Title: RSL3-induced ferroptosis and the metabolome of H9c2 rat cardioblasts

RSL3 is a small molecule that inhibits glutathione peroxidase 4 (GPX4), the enzyme that detoxifies phospholipid hydroperoxides. Blocking it lets lipid peroxides build up and triggers ferroptosis, an iron-dependent form of regulated cell death. H9c2 rat cardioblasts were exposed to RSL3 for 3 hours and compared with untreated cells. Metabolites were measured by gas chromatography-mass spectrometry and normalized to protein content.

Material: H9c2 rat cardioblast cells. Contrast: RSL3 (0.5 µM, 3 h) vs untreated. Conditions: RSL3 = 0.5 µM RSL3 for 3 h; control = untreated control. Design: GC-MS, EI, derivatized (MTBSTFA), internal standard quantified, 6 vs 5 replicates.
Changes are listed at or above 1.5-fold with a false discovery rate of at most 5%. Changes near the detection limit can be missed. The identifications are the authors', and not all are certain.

Of 49 compounds tested, 4 were higher and none lower in “RSL3” than in “control”.

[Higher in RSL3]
Metabolite	Factor	Consistent replicates	q
Glycolic acid	2.6x	6/6	0.01
Stearic acid	2.4x	6/6	0.01
Azelaic acid	2.2x	6/6	0.02
Palmitic acid	2.2x	6/6	0.01

The saturated fatty acids palmitic and stearic acid both rise with RSL3. Azelaic acid is a dicarboxylic acid formed by oxidative cleavage of unsaturated fatty acids such as oleic acid, so its increase fits lipid peroxidation. By 3 hours cell death is already raised, so some changes may reflect cell damage as well as specific metabolic rewiring.